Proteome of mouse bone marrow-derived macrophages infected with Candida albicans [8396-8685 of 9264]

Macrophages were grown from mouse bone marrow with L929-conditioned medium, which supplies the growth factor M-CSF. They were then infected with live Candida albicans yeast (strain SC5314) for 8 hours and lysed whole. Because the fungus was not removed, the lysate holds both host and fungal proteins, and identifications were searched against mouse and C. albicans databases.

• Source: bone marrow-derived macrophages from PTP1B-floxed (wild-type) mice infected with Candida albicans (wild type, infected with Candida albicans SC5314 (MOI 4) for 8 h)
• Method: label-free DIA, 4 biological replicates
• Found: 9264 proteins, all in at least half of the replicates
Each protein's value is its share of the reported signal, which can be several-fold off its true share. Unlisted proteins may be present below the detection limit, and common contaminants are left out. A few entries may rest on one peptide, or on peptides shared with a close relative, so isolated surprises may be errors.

8396. Srbd1 (S1 RNA-binding domain-containing protein 1) from Mus musculus	0.51 ppm, seen in 3 of 4
8397. ESF2 (Pre-rRNA-processing protein ESF2) from Candida albicans	0.51 ppm, seen in 3 of 4
8398. Wdr74 (WD repeat-containing protein 74) from Mus musculus	0.51 ppm
8399. orf19.10814 (Exosome non-catalytic core subunit) from Candida albicans	0.51 ppm, seen in 3 of 4
8400. Cemip2 (Cell surface hyaluronidase) from Mus musculus	0.51 ppm
8401. Naa80 (N-alpha-acetyltransferase 80) from Mus musculus	0.51 ppm
8402. Mrpl57 (Large ribosomal subunit protein mL63) from Mus musculus	0.51 ppm, seen in 3 of 4
8403. URM1 (Ubiquitin-related modifier 1) from Candida albicans	0.51 ppm, seen in 3 of 4
8404. CUE1 (Coupling of ubiquitin conjugation to ER degradation protein 1) from Candida albicans	0.51 ppm
8405. LCL2 (Long chronological lifespan protein 2) from Candida albicans	0.51 ppm, seen in 3 of 4
8406. RIM101 (pH-response transcription factor pacC/RIM101) from Candida albicans	0.51 ppm, seen in 3 of 4
8407. orf19.10336 (DEAH-box RNA helicase) from Candida albicans	0.51 ppm
8408. orf19.7345 (Putative ATP-dependent kinase) from Candida albicans	0.51 ppm
8409. orf19.7812 (RNA 2-O ribose methyltransferase substrate binding domain-containing protein) from Candida albicans	0.51 ppm, seen in 3 of 4
8410. Sgf29 (SAGA-associated factor 29) from Mus musculus	0.5 ppm
8411. ALG14 (UDP-N-acetylglucosamine transferase subunit ALG14) from Candida albicans	0.5 ppm
8412. Bst1 (ADP-ribosyl cyclase/cyclic ADP-ribose hydrolase 2) from Mus musculus	0.5 ppm, seen in 3 of 4
8413. orf19.7754 (RNA helicase) from Candida albicans	0.5 ppm
8414. Thap11 (THAP domain-containing protein 11) from Mus musculus	0.5 ppm
8415. P2ry6 (P2Y purinoceptor 6) from Mus musculus	0.5 ppm
8416. TPT1 (2'-phosphotransferase) from Candida albicans	0.5 ppm, seen in 3 of 4
8417. Diaph3 (Protein diaphanous homolog 3) from Mus musculus	0.5 ppm, seen in 3 of 4
8418. Ndel1 (Nuclear distribution protein nudE-like 1) from Mus musculus	0.5 ppm
8419. IFM1 (Translation initiation factor 2) from Candida albicans	0.5 ppm
8420. Mon1a (Vacuolar fusion protein MON1 homolog A) from Mus musculus	0.49 ppm
8421. HAL22 (3'(2'),5'-bisphosphate nucleotidase 2) from Candida albicans	0.49 ppm, seen in 3 of 4
8422. Fam104a (A2A6Family with sequence similarity 104, member A) from Mus musculus	0.49 ppm
8423. Mettl21A (Protein N-lysine methyltransferase METTL21A) from Mus musculus	0.49 ppm, seen in 3 of 4
8424. Diras2 (GTP-binding protein Di-Ras2) from Mus musculus	0.49 ppm, seen in 3 of 4
8425. Slc35c1 (GDP-fucose transporter 1) from Mus musculus	0.49 ppm
8426. Mideas (E9Q2Mitotic deacetylase associated SANT domain protein) from Mus musculus	0.49 ppm
8427. Hras (GTPase HRas) from Mus musculus	0.49 ppm, seen in 2 of 4
8428. Med9 (Mediator of RNA polymerase II transcription subunit 9) from Mus musculus	0.49 ppm, seen in 3 of 4
8429. Pag1 (Phosphoprotein associated with glycosphingolipid-enriched microdomains 1) from Mus musculus	0.49 ppm
8430. Pop7 (Ribonuclease P protein subunit p20) from Mus musculus	0.49 ppm
8431. Ctns (Cystinosin) from Mus musculus	0.49 ppm
8432. Cars2 (Probable cysteine--tRNA ligase, mitochondrial) from Mus musculus	0.48 ppm
8433. orf19.9429 (Uncharacterized protein) from Candida albicans	0.48 ppm, seen in 3 of 4
8434. SLN1 (Histidine protein kinase SLN1) from Candida albicans	0.48 ppm
8435. Abcb10 (ATP-binding cassette sub-family B member 10, mitochondrial) from Mus musculus	0.48 ppm
8436. PHA2 (prephenate dehydratase) from Candida albicans	0.48 ppm
8437. Tmem50b (Transmembrane protein 50B) from Mus musculus	0.48 ppm, seen in 3 of 4
8438. Litaf (Lipopolysaccharide-induced tumor necrosis factor-alpha factor homolog) from Mus musculus	0.48 ppm
8439. Rpusd4 (Pseudouridylate synthase RPUSD4, mitochondrial) from Mus musculus	0.48 ppm, seen in 3 of 4
8440. Nbeal1 (E9Neurobeachin like 1) from Mus musculus	0.48 ppm
8441. Med28 (Mediator of RNA polymerase II transcription subunit 28) from Mus musculus	0.47 ppm, seen in 2 of 4
8442. KTR4 (Putative mannosyltransferase) from Candida albicans	0.47 ppm
8443. DOT6 (Dot6p) from Candida albicans	0.47 ppm, seen in 3 of 4
8444. Bltp3a (B2UHRF1 (ICBP90) binding protein 1) from Mus musculus	0.47 ppm
8445. Tbc1d25 (TBC1 domain family member 25) from Mus musculus	0.47 ppm
8446. Hook2 (Protein Hook homolog 2) from Mus musculus	0.47 ppm
8447. Mars2 (Methionine--tRNA ligase, mitochondrial) from Mus musculus	0.47 ppm
8448. SRB5 (Mediator of RNA polymerase II transcription subunit 18) from Candida albicans	0.47 ppm
8449. Zdhhc17 (Palmitoyltransferase ZDHHC17) from Mus musculus	0.47 ppm
8450. orf19.10186 (FAD/NAD(P)-binding domain-containing protein) from Candida albicans	0.47 ppm
8451. orf19.7951 (Glutaredoxin-like protein) from Candida albicans	0.46 ppm, seen in 3 of 4
8452. orf19.8780 (Ndc10 domain-containing protein) from Candida albicans	0.46 ppm, seen in 2 of 4
8453. orf19.9905 (Origin recognition complex subunit 5) from Candida albicans	0.46 ppm
8454. orf19.8944 (Uncharacterized protein) from Candida albicans	0.46 ppm, seen in 3 of 4
8455. orf19.13305 (Nucleolar 27S pre-rRNA processing Urb2/Npa2 C-terminal domain-containing protein) from Candida albicans	0.46 ppm
8456. orf19.12632 (CobW domain-containing protein) from Candida albicans	0.46 ppm, seen in 3 of 4
8457. Mbd1 (Methyl-CpG-binding domain protein 1) from Mus musculus	0.46 ppm
8458. Anapc11 (Anaphase-promoting complex subunit 11) from Mus musculus	0.46 ppm
8459. orf19.13975 (Putative serine/threonine-protein phosphatase) from Candida albicans	0.46 ppm, seen in 3 of 4
8460. orf19.9200 (Mannan endo-1,6-alpha-mannosidase) from Candida albicans	0.46 ppm, seen in 3 of 4
8461. orf19.8824 (Opaque-phase-specific protein OP4) from Candida albicans	0.46 ppm, seen in 3 of 4
8462. orf19.9211 (Rhomboid protease) from Candida albicans	0.46 ppm, seen in 3 of 4
8463. Lrrc14 (Leucine-rich repeat-containing protein 14) from Mus musculus	0.46 ppm
8464. Gins2 (DNA replication complex GINS protein PSF2) from Mus musculus	0.46 ppm
8465. Prr14 (Proline-rich protein 14) from Mus musculus	0.46 ppm
8466. St6galnac4 (Alpha-N-acetyl-neuraminyl-2,3-beta-galactosyl-1,3-N-acetyl-galactosaminide alpha-2,6-sialyltransferase) from Mus musculus	0.46 ppm
8467. Ttyh3 (Protein tweety homolog 3) from Mus musculus	0.46 ppm
8468. Cnot4 (CCR4-NOT transcription complex subunit 4) from Mus musculus	0.46 ppm, seen in 3 of 4
8469. Ankrd28 (Serine/threonine-protein phosphatase 6 regulatory ankyrin repeat subunit A) from Mus musculus	0.46 ppm
8470. Zmynd11 (Zinc finger MYND domain-containing protein 11) from Mus musculus	0.45 ppm, seen in 3 of 4
8471. Antkmt (Adenine nucleotide translocase lysine N-methyltransferase) from Mus musculus	0.45 ppm
8472. Mrpl33 (Large ribosomal subunit protein bL33m) from Mus musculus	0.45 ppm
8473. Igsf8 (Immunoglobulin superfamily member 8) from Mus musculus	0.45 ppm, seen in 3 of 4
8474. ARP1 (Actin-related protein 1) from Candida albicans	0.45 ppm, seen in 3 of 4
8475. Ttc33 (Tetratricopeptide repeat protein 33) from Mus musculus	0.45 ppm
8476. Scaf1 (Splicing factor, arginine/serine-rich 19) from Mus musculus	0.45 ppm
8477. Ilrun (Protein ILRUN) from Mus musculus	0.45 ppm
8478. Tnfaip3 (Tumor necrosis factor alpha-induced protein 3) from Mus musculus	0.45 ppm, seen in 3 of 4
8479. OCA5 (Oxidant-induced cell-cycle arrest protein 5) from Candida albicans	0.45 ppm
8480. BUD16 (pyridoxal kinase) from Candida albicans	0.45 ppm, seen in 3 of 4
8481. orf19.10201 (Gly-Xaa carboxypeptidase) from Candida albicans	0.45 ppm, seen in 3 of 4
8482. orf19.6917 (DNL-type domain-containing protein) from Candida albicans	0.45 ppm
8483. Tmem123 (Porimin) from Mus musculus	0.45 ppm
8484. Csf1 (Macrophage colony-stimulating factor 1) from Mus musculus	0.45 ppm, seen in 3 of 4
8485. orf19.7403 (YMC020W-like alpha/beta hydrolase domain-containing protein) from Candida albicans	0.45 ppm, seen in 3 of 4
8486. Sirt5 (NAD-dependent protein deacylase sirtuin-5, mitochondrial) from Mus musculus	0.45 ppm
8487. orf19.12519 (Mitochondrial thiamine pyrophosphate carrier 1) from Candida albicans	0.45 ppm
8488. Akt3 (RAC-gamma serine/threonine-protein kinase) from Mus musculus	0.45 ppm, seen in 2 of 4
8489. Crip2 (Cysteine-rich protein 2) from Mus musculus	0.44 ppm, seen in 3 of 4
8490. Trpc4ap (Short transient receptor potential channel 4-associated protein) from Mus musculus	0.44 ppm
8491. COQ3 (Ubiquinone biosynthesis O-methyltransferase, mitochondrial) from Candida albicans	0.44 ppm, seen in 3 of 4
8492. Pias1/Pias2 (E3 SUMO-protein ligase PIAS1) from Mus musculus	0.44 ppm, seen in 3 of 4
8493. orf19.10407 (Vps72/YL1 C-terminal domain-containing protein) from Candida albicans	0.44 ppm, seen in 3 of 4
8494. ISA2 (Isa2p) from Candida albicans	0.44 ppm, seen in 3 of 4
8495. SEH1 (Seh1p) from Candida albicans	0.44 ppm, seen in 3 of 4
8496. Pagr1a (PAXIP1-associated glutamate-rich protein 1A) from Mus musculus	0.44 ppm
8497. Atg101 (Autophagy-related protein 101) from Mus musculus	0.44 ppm
8498. Med4 (Mediator of RNA polymerase II transcription subunit 4) from Mus musculus	0.43 ppm
8499. Ubtd2/Ubtd1 (Ubiquitin domain-containing protein 2) from Mus musculus	0.43 ppm
8500. Atxn1l (Ataxin-1-like) from Mus musculus	0.43 ppm
8501. Tepsin (AP-4 complex accessory subunit Tepsin) from Mus musculus	0.43 ppm
8502. Naa38 (N-alpha-acetyltransferase 38, NatC auxiliary subunit) from Mus musculus	0.43 ppm, seen in 3 of 4
8503. Cactin (Splicing factor Cactin) from Mus musculus	0.43 ppm
8504. Pcif1 (mRNA (2'-O-methyladenosine-N(6)-)-methyltransferase) from Mus musculus	0.43 ppm
8505. Camlg (Guided entry of tail-anchored proteins factor CAMLG) from Mus musculus	0.43 ppm
8506. Chd8 (Chromodomain-helicase-DNA-binding protein 8) from Mus musculus	0.43 ppm
8507. orf19.11455 (Protein transport protein GOT1) from Candida albicans	0.43 ppm, seen in 3 of 4
8508. Ccdc12 (Coiled-coil domain-containing protein 12) from Mus musculus	0.43 ppm
8509. Shpk (Sedoheptulokinase) from Mus musculus	0.42 ppm
8510. Sec14l1 (SEC14-like protein 1) from Mus musculus	0.42 ppm
8511. Nktr (NK-tumor recognition protein) from Mus musculus	0.42 ppm
8512. Trappc6a (Trafficking protein particle complex subunit 6A) from Mus musculus	0.42 ppm, seen in 3 of 4
8513. Aven (Cell death regulator Aven) from Mus musculus	0.42 ppm
8514. orf19.13991 (Histidinol-phosphatase) from Candida albicans	0.42 ppm, seen in 3 of 4
8515. Agtpbp1 (Cytosolic carboxypeptidase 1) from Mus musculus	0.42 ppm
8516. TPK1 (cAMP-dependent protein kinase) from Candida albicans	0.42 ppm
8517. orf19.11087 (INO80 complex subunit B-like conserved region domain-containing protein) from Candida albicans	0.42 ppm
8518. RNH1 (ribonuclease H) from Candida albicans	0.42 ppm
8519. IAH1 (Isoamyl acetate-hydrolyzing esterase) from Candida albicans	0.42 ppm
8520. Gramd1a (Protein Aster-A) from Mus musculus	0.42 ppm
8521. SMC4 (Structural maintenance of chromosomes protein) from Candida albicans	0.42 ppm, seen in 3 of 4
8522. SWI6 (Transcriptional regulator) from Candida albicans	0.41 ppm, seen in 3 of 4
8523. Nepro (Nucleolus and neural progenitor protein) from Mus musculus	0.41 ppm
8524. TAF4 (Transcription initiation factor TFIID subunit 4) from Candida albicans	0.41 ppm
8525. ENV7 (Putative serine/threonine protein kinase) from Candida albicans	0.41 ppm
8526. Smim12 (Small integral membrane protein 12) from Mus musculus	0.41 ppm, seen in 3 of 4
8527. orf19.10369 (Uncharacterized protein) from Candida albicans	0.41 ppm
8528. orf19.7598 (Ada histone acetyltransferase complex component) from Candida albicans	0.41 ppm
8529. orf19.13204 (Putative carboxylic ester hydrolase) from Candida albicans	0.41 ppm
8530. Hmmr (Hyaluronan mediated motility receptor) from Mus musculus	0.41 ppm
8531. Ormdl3 (ORM1-like protein 3) from Mus musculus	0.41 ppm
8532. NST1 (Stress response protein NST1) from Candida albicans	0.41 ppm
8533. PDE2 (Phosphodiesterase) from Candida albicans	0.41 ppm, seen in 3 of 4
8534. Paat (ATPase PAAT) from Mus musculus	0.41 ppm
8535. orf19.8422 (Mitochondrial carrier protein) from Candida albicans	0.41 ppm, seen in 3 of 4
8536. orf19.81 (Exosome non-catalytic core subunit) from Candida albicans	0.41 ppm, seen in 3 of 4
8537. Ctdspl2 (CTD small phosphatase-like protein 2) from Mus musculus	0.41 ppm, seen in 3 of 4
8538. SDC1 (Sdc1p) from Candida albicans	0.41 ppm, seen in 3 of 4
8539. RAM2 (Bifunctional protein farnesyltransferase/protein geranylgeranyltransferase) from Candida albicans	0.41 ppm, seen in 3 of 4
8540. Utp14b (U3 small nucleolar RNA-associated protein 14 homolog B) from Mus musculus	0.41 ppm, seen in 2 of 4
8541. Senp1 (Sentrin-specific protease 1) from Mus musculus	0.41 ppm
8542. Kif4 (Chromosome-associated kinesin KIF4) from Mus musculus	0.4 ppm, seen in 3 of 4
8543. Alkbh7 (Alpha-ketoglutarate-dependent dioxygenase alkB homolog 7, mitochondrial) from Mus musculus	0.4 ppm, seen in 3 of 4
8544. Rnf214 (RING finger protein 214) from Mus musculus	0.4 ppm
8545. Vps13d (B1Vacuolar protein sorting 13D) from Mus musculus	0.4 ppm, seen in 3 of 4
8546. Gpam (Glycerol-3-phosphate acyltransferase 1, mitochondrial) from Mus musculus	0.4 ppm
8547. AOX2 (Alternative oxidase) from Candida albicans	0.4 ppm, seen in 3 of 4
8548. TVP23 (Golgi apparatus membrane protein TVP23) from Candida albicans	0.4 ppm, seen in 3 of 4
8549. Ap4s1 (AP-4 complex subunit sigma-1) from Mus musculus	0.4 ppm
8550. Prcc (Q9Papillary Renal Cell carcinoma (Translocation-associated)) from Mus musculus	0.4 ppm
8551. orf19.8707 (Thiamine pyrophosphokinase) from Candida albicans	0.4 ppm
8552. RBT4 (Secreted protein RBT4) from Candida albicans	0.4 ppm
8553. BST1 (GPI inositol-deacylase) from Candida albicans	0.4 ppm, seen in 3 of 4
8554. YAF9 (Protein AF-9 homolog) from Candida albicans	0.4 ppm
8555. Setd2 (Histone-lysine N-methyltransferase SETD2) from Mus musculus	0.4 ppm
8556. CDC43 (Geranylgeranyl transferase type-1 subunit beta) from Candida albicans	0.4 ppm
8557. Tusc1 (Tumor suppressor candidate gene 1 protein homolog) from Mus musculus	0.4 ppm
8558. Cflar (CASP8 and FADD-like apoptosis regulator) from Mus musculus	0.39 ppm, seen in 3 of 4
8559. NRP1 (Nrp1p) from Candida albicans	0.39 ppm
8560. orf19.8864 (Uncharacterized protein) from Candida albicans	0.39 ppm
8561. Tarbp2 (RISC-loading complex subunit TARBP2) from Mus musculus	0.39 ppm
8562. orf19.13235 (AN1-type domain-containing protein) from Candida albicans	0.39 ppm
8563. FEN12 (Elongation of fatty acids protein) from Candida albicans	0.39 ppm, seen in 3 of 4
8564. Il7r (Interleukin-7 receptor subunit alpha) from Mus musculus	0.39 ppm, seen in 3 of 4
8565. Ripor1 (Rho family-interacting cell polarization regulator 1) from Mus musculus	0.38 ppm
8566. orf19.11355 (ZT_dimer domain-containing protein) from Candida albicans	0.38 ppm, seen in 3 of 4
8567. KIC1 (Putative serine/threonine protein kinase) from Candida albicans	0.38 ppm, seen in 3 of 4
8568. orf19.10839 (Sphinganine kinase) from Candida albicans	0.38 ppm
8569. orf19.8254 (Very-long-chain (3R)-3-hydroxyacyl-CoA dehydratase) from Candida albicans	0.38 ppm
8570. Tmco3 (Transmembrane and coiled-coil domain-containing protein 3) from Mus musculus	0.38 ppm
8571. Tapt1 (Transmembrane anterior posterior transformation protein 1) from Mus musculus	0.38 ppm
8572. HIR2 (Protein HIR2) from Candida albicans	0.38 ppm, seen in 3 of 4
8573. RRN3 (rDNA-binding RNA polymerase I transcriptional factor) from Candida albicans	0.38 ppm, seen in 2 of 4
8574. Lin9 (Protein lin-9 homolog) from Mus musculus	0.38 ppm
8575. orf19.10680 (DUF3835 domain-containing protein) from Candida albicans	0.38 ppm
8576. NCS6 (Cytoplasmic tRNA 2-thiolation protein 1) from Candida albicans	0.38 ppm, seen in 3 of 4
8577. Ric1 (Guanine nucleotide exchange factor subunit RIC1) from Mus musculus	0.38 ppm
8578. S1pr2 (Sphingosine 1-phosphate receptor 2) from Mus musculus	0.38 ppm
8579. ECM1 (Ecm1p) from Candida albicans	0.38 ppm, seen in 3 of 4
8580. Ccr5 (C-C chemokine receptor type 5) from Mus musculus	0.38 ppm
8581. orf19.11995 (Gluconokinase) from Candida albicans	0.38 ppm
8582. orf19.11497 (Calcineurin-like phosphoesterase domain-containing protein) from Candida albicans	0.38 ppm, seen in 3 of 4
8583. Melk (Maternal embryonic leucine zipper kinase) from Mus musculus	0.37 ppm, seen in 3 of 4
8584. Minpp1 (Multiple inositol polyphosphate phosphatase 1) from Mus musculus	0.37 ppm, seen in 3 of 4
8585. orf19.6177 (Uncharacterized protein) from Candida albicans	0.37 ppm
8586. Cenpc (Centromere protein C) from Mus musculus	0.37 ppm
8587. orf19.13326 (DUF2423 domain-containing protein) from Candida albicans	0.37 ppm, seen in 3 of 4
8588. Tbp/Tbpl2 (TATA-box-binding protein) from Mus musculus	0.37 ppm
8589. Cript (Cysteine-rich PDZ-binding protein) from Mus musculus	0.37 ppm
8590. Mtmr7 (Phosphatidylinositol-3-phosphate phosphatase MTMR7) from Mus musculus	0.37 ppm
8591. Manbal (Protein MANBAL) from Mus musculus	0.37 ppm
8592. Tomm40l (Mitochondrial import receptor subunit TOM40B) from Mus musculus	0.37 ppm
8593. ARG2 (Amino-acid acetyltransferase, mitochondrial) from Candida albicans	0.37 ppm, seen in 3 of 4
8594. DUN1 (Serine/threonine protein kinase) from Candida albicans	0.37 ppm
8595. TIP1 (Protein YIP) from Candida albicans	0.36 ppm, seen in 3 of 4
8596. orf19.7627 (Serine aminopeptidase S33 domain-containing protein) from Candida albicans	0.36 ppm, seen in 3 of 4
8597. DBP6 (ATP-dependent RNA helicase DBP6) from Candida albicans	0.36 ppm
8598. Herpud1 (Homocysteine-responsive endoplasmic reticulum-resident ubiquitin-like domain member 1 protein) from Mus musculus	0.36 ppm
8599. orf19.8569 (Type I HSP40 co-chaperone) from Candida albicans	0.36 ppm, seen in 3 of 4
8600. orf19.8498 (UNC-45/Cro1/She4 central domain-containing protein) from Candida albicans	0.36 ppm
8601. orf19.7061 (Phosphoribulokinase/uridine kinase domain-containing protein) from Candida albicans	0.36 ppm, seen in 3 of 4
8602. Rfx1 (MHC class II regulatory factor RFX1) from Mus musculus	0.35 ppm, seen in 2 of 4
8603. orf19.13478 (3-methyl-2-oxobutanoate hydroxymethyltransferase) from Candida albicans	0.35 ppm
8604. IPI1 (Pre-rRNA-processing protein IPI1-1) from Candida albicans	0.35 ppm, seen in 3 of 4
8605. Whr1 (Winged helix repair factor 1) from Mus musculus	0.35 ppm
8606. orf19.9591 (Iron-sulfur protein IND1) from Candida albicans	0.35 ppm
8607. NIK1 (Histidine protein kinase NIK1) from Candida albicans	0.35 ppm, seen in 3 of 4
8608. ADK2 (GTP:AMP phosphotransferase, mitochondrial) from Candida albicans	0.35 ppm
8609. Atg4a (Cysteine protease ATG4A) from Mus musculus	0.35 ppm
8610. Abhd13 (Protein ABHD13) from Mus musculus	0.35 ppm
8611. RAP1 (DNA-binding protein RAP1) from Candida albicans	0.35 ppm
8612. KSR1 (3-ketodihydrosphingosine reductase TSC10) from Candida albicans	0.35 ppm, seen in 3 of 4
8613. Sephs2 (Selenide, water dikinase 2) from Mus musculus	0.34 ppm
8614. orf19.12014 (Rho GDP-dissociation inhibitor) from Candida albicans	0.34 ppm, seen in 3 of 4
8615. Fastkd5 (FAST kinase domain-containing protein 5, mitochondrial) from Mus musculus	0.34 ppm
8616. orf19.8888 (Major facilitator superfamily (MFS) profile domain-containing protein) from Candida albicans	0.34 ppm, seen in 3 of 4
8617. orf19.8737 (Uncharacterized protein) from Candida albicans	0.34 ppm, seen in 2 of 4
8618. Pigg (D3Z3GPI ethanolamine phosphate transferase 2) from Mus musculus	0.34 ppm
8619. Slc39a1 (Zinc transporter ZIP1) from Mus musculus	0.34 ppm
8620. orf19.9235 (Uncharacterized protein) from Candida albicans	0.34 ppm
8621. Rmnd1 (Required for meiotic nuclear division protein 1 homolog) from Mus musculus	0.34 ppm
8622. Xirp2 (Xin actin-binding repeat-containing protein 2) from Mus musculus	0.34 ppm, seen in 3 of 4
8623. orf19.12251 (J domain-containing protein) from Candida albicans	0.33 ppm
8624. orf19.7894 (dolichol kinase) from Candida albicans	0.33 ppm, seen in 3 of 4
8625. Ccnl1 (Cyclin-L1) from Mus musculus	0.33 ppm
8626. orf19.9414 (Transcriptional regulatory protein SDS3) from Candida albicans	0.33 ppm
8627. Itpr1 (Inositol 1,4,5-trisphosphate-gated calcium channel ITPR1) from Mus musculus	0.33 ppm
8628. Gtf2h2 (General transcription factor IIH subunit 2) from Mus musculus	0.33 ppm, seen in 3 of 4
8629. Utp23 (rRNA-processing protein UTP23 homolog) from Mus musculus	0.33 ppm, seen in 3 of 4
8630. Ift20 (Intraflagellar transport protein 20 homolog) from Mus musculus	0.33 ppm
8631. Dhx32 (Putative pre-mRNA-splicing factor ATP-dependent RNA helicase DHX32) from Mus musculus	0.32 ppm
8632. Katnb1 (Katanin p80 WD40 repeat-containing subunit B1) from Mus musculus	0.32 ppm
8633. orf19.10442 (Arf family GTPase) from Candida albicans	0.32 ppm, seen in 3 of 4
8634. DAO2 (Dao2p) from Candida albicans	0.32 ppm, seen in 3 of 4
8635. orf19.12644 (Uncharacterized protein) from Candida albicans	0.32 ppm, seen in 3 of 4
8636. orf19.13936 (Mto2p-binding domain-containing protein) from Candida albicans	0.32 ppm
8637. Sirt1 (NAD-dependent protein deacetylase sirtuin-1) from Mus musculus	0.32 ppm, seen in 3 of 4
8638. orf19.7088 (Threonylcarbamoyl-AMP synthase) from Candida albicans	0.32 ppm, seen in 2 of 4
8639. PRC2 (Carboxypeptidase) from Candida albicans	0.32 ppm
8640. Pigm (GPI alpha-1,4-mannosyltransferase I, catalytic subunit) from Mus musculus	0.32 ppm, seen in 3 of 4
8641. TFA1 (Transcription factor TFIIE subunit) from Candida albicans	0.31 ppm
8642. Fas (Tumor necrosis factor receptor superfamily member 6) from Mus musculus	0.31 ppm, seen in 2 of 4
8643. Champ1 (Chromosome alignment-maintaining phosphoprotein 1) from Mus musculus	0.31 ppm
8644. CFL1 (Ferric/cupric reductase transmembrane component 1) from Candida albicans	0.31 ppm, seen in 3 of 4
8645. Igfbp3 (Insulin-like growth factor-binding protein 3) from Mus musculus	0.31 ppm, seen in 2 of 4
8646. Pias4 (E3 SUMO-protein ligase PIAS4) from Mus musculus	0.31 ppm
8647. Nsun5 (28S rRNA (cytosine-C(5))-methyltransferase) from Mus musculus	0.31 ppm, seen in 3 of 4
8648. Orc4 (Origin recognition complex subunit 4) from Mus musculus	0.31 ppm
8649. Rreb1 (Ras-responsive element-binding protein 1) from Mus musculus	0.31 ppm
8650. YCG1 (Condensin subunit) from Candida albicans	0.31 ppm
8651. orf19.7460 (tRNA:m(4)X modification enzyme TRM13) from Candida albicans	0.31 ppm, seen in 3 of 4
8652. Notch1 (Neurogenic locus notch homolog protein 1) from Mus musculus	0.31 ppm
8653. Ms4a7 (Q3U8Membrane-spanning 4-domains subfamily A member 7) from Mus musculus	0.3 ppm
8654. NAA20 (Peptide alpha-N-acetyltransferase complex B subunit) from Candida albicans	0.3 ppm, seen in 3 of 4
8655. orf19.12044 (ABC1 atypical kinase-like domain-containing protein) from Candida albicans	0.3 ppm
8656. Tnfrsf14 (Tumor necrosis factor receptor superfamily member 14) from Mus musculus	0.3 ppm
8657. orf19.10165 (EF-hand domain-containing protein) from Candida albicans	0.3 ppm, seen in 3 of 4
8658. RPC31 (DNA-directed RNA polymerase III subunit) from Candida albicans	0.3 ppm, seen in 3 of 4
8659. Arid1b (AT-rich interactive domain-containing protein 1B) from Mus musculus	0.3 ppm
8660. Cpn1 (Carboxypeptidase N catalytic chain) from Mus musculus	0.3 ppm
8661. Micall1 (MICAL-like protein 1) from Mus musculus	0.3 ppm
8662. Acot1 (Acyl-coenzyme A thioesterase 1) from Mus musculus	0.3 ppm
8663. GYP7 (Oxidant-induced cell-cycle arrest protein 5) from Candida albicans	0.3 ppm, seen in 2 of 4
8664. Sp2 (Transcription factor Sp2) from Mus musculus	0.3 ppm
8665. Rnft1 (E3 ubiquitin-protein ligase RNFT1) from Mus musculus	0.3 ppm
8666. POL32 (DNA polymerase delta subunit 3) from Candida albicans	0.3 ppm
8667. Vezf1 (Q5Vascular endothelial zinc finger 1) from Mus musculus	0.3 ppm
8668. orf19.7793 (Uncharacterized protein) from Candida albicans	0.3 ppm, seen in 3 of 4
8669. Polb (DNA polymerase beta) from Mus musculus	0.3 ppm, seen in 3 of 4
8670. Phf23 (PHD finger protein 23) from Mus musculus	0.3 ppm
8671. orf19.11287 (Glucose-induced degradation complex subunit) from Candida albicans	0.3 ppm
8672. orf19.13433 (C2 domain-containing protein) from Candida albicans	0.3 ppm, seen in 3 of 4
8673. Taf1 (Transcription initiation factor TFIID subunit 1) from Mus musculus	0.3 ppm
8674. Tmem70 (Transmembrane protein 70, mitochondrial) from Mus musculus	0.3 ppm
8675. Mios (GATOR2 complex protein MIOS) from Mus musculus	0.3 ppm
8676. Phf8 (Histone lysine demethylase PHF8) from Mus musculus	0.3 ppm
8677. orf19.9531 (Spliceosomal protein DIB1) from Candida albicans	0.29 ppm, seen in 3 of 4
8678. Uqcc1 (Ubiquinol-cytochrome c reductase complex assembly factor 1) from Mus musculus	0.29 ppm, seen in 2 of 4
8679. Kif20a (Kinesin-like protein KIF20A) from Mus musculus	0.29 ppm
8680. orf19.10216 (Uncharacterized protein) from Candida albicans	0.29 ppm, seen in 3 of 4
8681. Blm (RecQ-like DNA helicase BLM) from Mus musculus	0.29 ppm
8682. Tnks1bp1 (182 kDa tankyrase-1-binding protein) from Mus musculus	0.29 ppm
8683. GPX3 (Glutathione peroxidase-like peroxiredoxin GPX3) from Candida albicans	0.29 ppm
8684. Ip6k1 (Inositol hexakisphosphate kinase 1) from Mus musculus	0.29 ppm, seen in 3 of 4
8685. Yeats4 (YEATS domain-containing protein 4) from Mus musculus	0.28 ppm, seen in 3 of 4